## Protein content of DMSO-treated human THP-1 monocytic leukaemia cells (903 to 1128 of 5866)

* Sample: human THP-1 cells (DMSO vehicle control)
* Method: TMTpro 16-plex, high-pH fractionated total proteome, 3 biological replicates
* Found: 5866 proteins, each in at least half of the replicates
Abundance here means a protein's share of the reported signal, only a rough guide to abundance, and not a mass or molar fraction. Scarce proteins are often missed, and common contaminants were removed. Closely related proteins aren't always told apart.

Rank,Gene,Protein,Abundance (%)
903,MYCBP2,E3 ubiquitin-protein ligase MYCBP2,0.03
904,CTSD,Cathepsin D,0.03
905,RPAP3,RNA polymerase II-associated protein 3,0.03
906,ANLN,Anillin,0.03
907,VASP,Vasodilator-stimulated phosphoprotein,0.03
908,RPS13,Small ribosomal subunit protein uS15,0.03
909,TRIP13,Pachytene checkpoint protein 2 homolog,0.03
910,S100A4,Protein S100-A4,0.03
911,NUP50,Nuclear pore complex protein Nup50,0.03
912,HMMR,Hyaluronan mediated motility receptor,0.03
913,DLST,"Dihydrolipoyllysine-residue succinyltransferase component of 2-oxoglutarate dehydrogenase complex, mitochondrial",0.03
914,WDR91,WD repeat-containing protein 91,0.03
915,FAF1,FAS-associated factor 1,0.03
916,NDC80,Kinetochore protein NDC80 homolog,0.029
917,HNRNPA3,Heterogeneous nuclear ribonucleoprotein A3,0.029
918,NEK9,Serine/threonine-protein kinase Nek9,0.029
919,SCFD1,Sec1 family domain-containing protein 1,0.029
920,KCNAB2,Voltage-gated potassium channel subunit beta-2,0.029
921,RAB10,Ras-related protein Rab-10,0.029
922,LYN,Tyrosine-protein kinase Lyn,0.029
923,PPP2R5D,Serine/threonine-protein phosphatase 2A 56 kDa regulatory subunit delta isoform,0.029
924,NAPRT,Nicotinate phosphoribosyltransferase,0.029
925,PRPF4,U4/U6 small nuclear ribonucleoprotein Prp4,0.029
926,CTR9,RNA polymerase-associated protein CTR9 homolog,0.029
927,DNTTIP2,Deoxynucleotidyltransferase terminal-interacting protein 2,0.029
928,DNAJB1,DnaJ homolog subfamily B member 1,0.029
929,AP1M1,AP-1 complex subunit mu-1,0.029
930,BSG,Basigin,0.029
931,TOMM40,Mitochondrial import receptor subunit TOM40 homolog,0.029
932,FAM120A,Constitutive coactivator of PPAR-gamma-like protein 1,0.029
933,NELFB,Negative elongation factor B,0.029
934,NDUFV1,"NADH dehydrogenase [ubiquinone] flavoprotein 1, mitochondrial",0.029
935,YWHAB,14-3-3 protein beta/alpha,0.029
936,TXNRD1,"Thioredoxin reductase 1, cytoplasmic",0.029
937,RAB14,Ras-related protein Rab-14,0.029
938,MORC3,MORC family CW-type zinc finger protein 3,0.029
939,FBP1,"Fructose-1,6-bisphosphatase 1",0.029
940,EIF4B,Eukaryotic translation initiation factor 4B,0.029
941,SMAP,Small acidic protein,0.029
942,GOT2,"Aspartate aminotransferase, mitochondrial",0.029
943,CLINT1,Clathrin interactor 1,0.029
944,SDHA,"Succinate dehydrogenase [ubiquinone] flavoprotein subunit, mitochondrial",0.029
945,DEF6,Differentially expressed in FDCP 6 homolog,0.029
946,ACTC1,"Actin, alpha cardiac muscle 1",0.029
947,ATAD3A,ATPase family AAA domain-containing protein 3A,0.029
948,RPS15A,Small ribosomal subunit protein uS8,0.029
949,AGPS,"Alkyldihydroxyacetonephosphate synthase, peroxisomal",0.028
950,TXNDC5,Thioredoxin domain-containing protein 5,0.028
951,SERPINB8,Serpin B8,0.028
952,SGTA,Small glutamine-rich tetratricopeptide repeat-containing protein alpha,0.028
953,RFC1,Replication factor C subunit 1,0.028
954,NUP188,Nucleoporin NUP188,0.028
955,NUFIP2,FMR1-interacting protein NUFIP2,0.028
956,KNTC1,Kinetochore-associated protein 1,0.028
957,HAT1,Histone acetyltransferase type B catalytic subunit,0.028
958,IRF2BP2,Interferon regulatory factor 2-binding protein 2,0.028
959,SUN2,SUN domain-containing protein 2,0.028
960,SEPTIN9,Septin-9,0.028
961,HDAC1,Histone deacetylase 1,0.028
962,ANP32A,Acidic leucine-rich nuclear phosphoprotein 32 family member A,0.028
963,SART1,U4/U6.U5 tri-snRNP-associated protein 1,0.028
964,RUFY1,RUN and FYVE domain-containing protein 1,0.028
965,USP39,Ubiquitin carboxyl-terminal hydrolase 39,0.028
966,ELF1,ETS-related transcription factor Elf-1,0.028
967,RFC5,Replication factor C subunit 5,0.028
968,ARMC6,Armadillo repeat-containing protein 6,0.028
969,EFHD2,EF-hand domain-containing protein D2,0.028
970,TUBB6,Tubulin beta-6 chain,0.028
971,KPNA3,Importin subunit alpha-4,0.028
972,NUP62,Nuclear pore glycoprotein p62,0.028
973,PAF1,RNA polymerase II-associated factor 1 homolog,0.028
974,MRC2,C-type mannose receptor 2,0.028
975,CD2AP,CD2-associated protein,0.028
976,PFDN6,Prefoldin subunit 6,0.028
977,APEX1,DNA repair nuclease/redox regulator APEX1,0.028
978,RPS12,Small ribosomal subunit protein eS12,0.028
979,HDAC2,Histone deacetylase 2,0.028
980,RAB3GAP1,Rab3 GTPase-activating protein catalytic subunit,0.028
981,SEPTIN7,Septin-7,0.028
982,ERP44,Endoplasmic reticulum resident protein 44,0.027
983,USP47,Ubiquitin carboxyl-terminal hydrolase 47,0.027
984,BICD2,Protein bicaudal D homolog 2,0.027
985,SRGAP2,SLIT-ROBO Rho GTPase-activating protein 2,0.027
986,PSPC1,Paraspeckle component 1,0.027
987,NOL11,Nucleolar protein 11,0.027
988,BTAF1,TATA-binding protein-associated factor 172,0.027
989,RPS8,Small ribosomal subunit protein eS8,0.027
990,ZNF598,E3 ubiquitin-protein ligase ZNF598,0.027
991,AIMP1,Aminoacyl tRNA synthase complex-interacting multifunctional protein 1,0.027
992,EIF3F,Eukaryotic translation initiation factor 3 subunit F,0.027
993,RAB2A,Ras-related protein Rab-2A,0.027
994,BAG2,BAG family molecular chaperone regulator 2,0.027
995,PBK,Lymphokine-activated killer T-cell-originated protein kinase,0.027
996,WDR36,WD repeat-containing protein 36,0.027
997,VRK1,Serine/threonine-protein kinase VRK1,0.027
998,WDFY4,WD repeat- and FYVE domain-containing protein 4,0.027
999,MCMBP,Mini-chromosome maintenance complex-binding protein,0.027
1000,MAN2B1,Lysosomal alpha-mannosidase,0.027
1001,UBAP2,Ubiquitin-associated protein 2,0.027
1002,BOP1,Ribosome biogenesis protein BOP1,0.027
1003,METAP2,Methionine aminopeptidase 2,0.027
1004,MAGED2,Melanoma-associated antigen D2,0.027
1005,APOBR,Apolipoprotein B receptor,0.027
1006,TMX3,Protein disulfide-isomerase TMX3,0.027
1007,CEP170,Centrosomal protein of 170 kDa,0.027
1008,NAPA,Alpha-soluble NSF attachment protein,0.027
1009,VAPA,Vesicle-associated membrane protein-associated protein A,0.027
1010,SFXN1,Sideroflexin-1,0.027
1011,STOML2,"Stomatin-like protein 2, mitochondrial",0.027
1012,RPL21,Large ribosomal subunit protein eL21,0.027
1013,PTCD3,Small ribosomal subunit protein mS39,0.027
1014,TNS3,Tensin-3,0.027
1015,UBE2K,Ubiquitin-conjugating enzyme E2 K,0.027
1016,RPL35A,Large ribosomal subunit protein eL33,0.027
1017,MTOR,Serine/threonine-protein kinase mTOR,0.027
1018,DHX30,ATP-dependent RNA helicase DHX30,0.027
1019,ACAT2,"Acetyl-CoA acetyltransferase, cytosolic",0.026
1020,PPP1R12A,Protein phosphatase 1 regulatory subunit 12A,0.026
1021,LARP4B,La-related protein 4B,0.026
1022,TACC3,Transforming acidic coiled-coil-containing protein 3,0.026
1023,BTK,Tyrosine-protein kinase BTK,0.026
1024,SATB2,DNA-binding protein SATB2,0.026
1025,RPL24,Large ribosomal subunit protein eL24,0.026
1026,EPS15,Epidermal growth factor receptor substrate 15,0.026
1027,RLF,Zinc finger protein Rlf,0.026
1028,FMNL1,Formin-like protein 1,0.026
1029,AKR1B1,Aldo-keto reductase family 1 member B1,0.026
1030,NAXE,NAD(P)H-hydrate epimerase,0.026
1031,DDOST,Dolichyl-diphosphooligosaccharide--protein glycosyltransferase 48 kDa subunit,0.026
1032,PLOD3,Multifunctional procollagen lysine hydroxylase and glycosyltransferase LH3,0.026
1033,PSMA3,Proteasome subunit alpha type-3,0.026
1034,IQGAP3,Ras GTPase-activating-like protein IQGAP3,0.026
1035,TBCD,Tubulin-specific chaperone D,0.026
1036,EPS15L1,Epidermal growth factor receptor substrate 15-like 1,0.026
1037,CDC5L,Cell division cycle 5-like protein,0.026
1038,SLC25A1,"Tricarboxylate transport protein, mitochondrial",0.026
1039,PICALM,Phosphatidylinositol-binding clathrin assembly protein,0.026
1040,NIPBL,Nipped-B-like protein,0.026
1041,GNPAT,Dihydroxyacetone phosphate acyltransferase,0.026
1042,UTP14A,U3 small nucleolar RNA-associated protein 14 homolog A,0.026
1043,THUMPD1,THUMP domain-containing protein 1,0.026
1044,P4HA1,Prolyl 4-hydroxylase subunit alpha-1,0.026
1045,DNAJC3,DnaJ homolog subfamily C member 3,0.026
1046,CORO1B,Coronin-1B,0.026
1047,PLS3,Plastin-3,0.026
1048,RDX,Radixin,0.026
1049,YWHAQ,14-3-3 protein theta,0.026
1050,CHMP7,Charged multivesicular body protein 7,0.026
1051,LMAN1,Protein ERGIC-53,0.026
1052,DYNC1LI2,Cytoplasmic dynein 1 light intermediate chain 2,0.026
1053,DDX23,Probable ATP-dependent RNA helicase DDX23,0.026
1054,NACA,Nascent polypeptide-associated complex subunit alpha,0.026
1055,SARS1,"Serine--tRNA ligase, cytoplasmic",0.026
1056,AARS2,"Alanine--tRNA ligase, mitochondrial",0.026
1057,GDI1,Rab GDP dissociation inhibitor alpha,0.026
1058,NKRF,NF-kappa-B-repressing factor,0.026
1059,CHI3L1,Chitinase-3-like protein 1,0.026
1060,INTS3,Integrator complex subunit 3,0.026
1061,WNK1,Serine/threonine-protein kinase WNK1,0.026
1062,SAAL1,Protein SAAL1,0.026
1063,TXNL1,Thioredoxin-like protein 1,0.026
1064,ESYT2,Extended synaptotagmin-2,0.026
1065,APAF1,Apoptotic protease-activating factor 1,0.026
1066,MRPL12,Large ribosomal subunit protein bL12m,0.025
1067,DDX6,Probable ATP-dependent RNA helicase DDX6,0.025
1068,TTC1,Tetratricopeptide repeat protein 1,0.025
1069,ILK,Scaffold protein ILK,0.025
1070,RBM17,Splicing factor 45,0.025
1071,BPNT1,"3'(2'),5'-bisphosphate nucleotidase 1",0.025
1072,BAG6,Large proline-rich protein BAG6,0.025
1073,GLS,"Glutaminase kidney isoform, mitochondrial",0.025
1074,ANAPC1,Anaphase-promoting complex subunit 1,0.025
1075,SMARCA4,SWI/SNF-related matrix-associated actin-dependent regulator of chromatin subfamily A member 4,0.025
1076,HEATR3,HEAT repeat-containing protein 3,0.025
1077,SNRNP40,U5 small nuclear ribonucleoprotein 40 kDa protein,0.025
1078,PRDX5,"Peroxiredoxin-5, mitochondrial",0.025
1079,NAA50,N-alpha-acetyltransferase 50,0.025
1080,HSD17B11,Estradiol 17-beta-dehydrogenase 11,0.025
1081,CMTR1,Cap-specific mRNA (nucleoside-2'-O-)-methyltransferase 1,0.025
1082,SCRIB,Protein scribble homolog,0.025
1083,HSPE1,"10 kDa heat shock protein, mitochondrial",0.025
1084,CUL2,Cullin-2,0.025
1085,ZC3H11A,Zinc finger CCCH domain-containing protein 11A,0.025
1086,RPL34,Large ribosomal subunit protein eL34,0.025
1087,ACSL1,Long-chain-fatty-acid--CoA ligase 1,0.025
1088,STT3A,Dolichyl-diphosphooligosaccharide--protein glycosyltransferase subunit STT3A,0.025
1089,ASPH,Aspartyl/asparaginyl beta-hydroxylase,0.025
1090,CCAR1,Cell division cycle and apoptosis regulator protein 1,0.025
1091,ACOT7,Cytosolic acyl coenzyme A thioester hydrolase,0.025
1092,HNRNPF,Heterogeneous nuclear ribonucleoprotein F,0.025
1093,RAB7A,Ras-related protein Rab-7a,0.025
1094,DPP3,Dipeptidyl peptidase 3,0.025
1095,BRD4,Bromodomain-containing protein 4,0.025
1096,DNAJC8,DnaJ homolog subfamily C member 8,0.025
1097,NCAPG2,Condensin-2 complex subunit G2,0.025
1098,SLTM,SAFB-like transcription modulator,0.025
1099,VCPIP1,Deubiquitinating protein VCPIP1,0.025
1100,PWP2,Periodic tryptophan protein 2 homolog,0.025
1101,PACSIN2,Protein kinase C and casein kinase substrate in neurons protein 2,0.025
1102,SSBP1,"Single-stranded DNA-binding protein, mitochondrial",0.025
1103,PARVG,Gamma-parvin,0.025
1104,PDHA1,"Pyruvate dehydrogenase E1 component subunit alpha, somatic form, mitochondrial",0.025
1105,PHB2,Prohibitin-2,0.025
1106,ATP6V1H,V-type proton ATPase subunit H,0.025
1107,BPTF,Nucleosome-remodeling factor subunit BPTF,0.024
1108,URB1,Nucleolar pre-ribosomal-associated protein 1,0.024
1109,SMU1,WD40 repeat-containing protein SMU1,0.024
1110,AP3M1,AP-3 complex subunit mu-1,0.024
1111,SF1,Splicing factor 1,0.024
1112,NHERF1,Na(+)/H(+) exchange regulatory cofactor NHE-RF1,0.024
1113,SF3A2,Splicing factor 3A subunit 2,0.024
1114,TAOK3,Serine/threonine-protein kinase TAO3,0.024
1115,SEC13,Protein SEC13 homolog,0.024
1116,ARHGDIA,Rho GDP-dissociation inhibitor 1,0.024
1117,ACBD3,Golgi resident protein GCP60,0.024
1118,CDK12,Cyclin-dependent kinase 12,0.024
1119,UQCRB,Cytochrome b-c1 complex subunit 7,0.024
1120,ANKFY1,Rabankyrin-5,0.024
1121,H2AC18,Histone H2A type 2-A,0.024
1122,CLTA,Clathrin light chain A,0.024
1123,IFI35,Interferon-induced 35 kDa protein,0.024
1124,SKIC3,Superkiller complex protein 3,0.024
1125,PI4KA,Phosphatidylinositol 4-kinase alpha,0.024
1126,PGM1,Phosphoglucomutase-1,0.024
1127,NMI,N-myc-interactor,0.024
1128,NAA10,N-alpha-acetyltransferase 10,0.024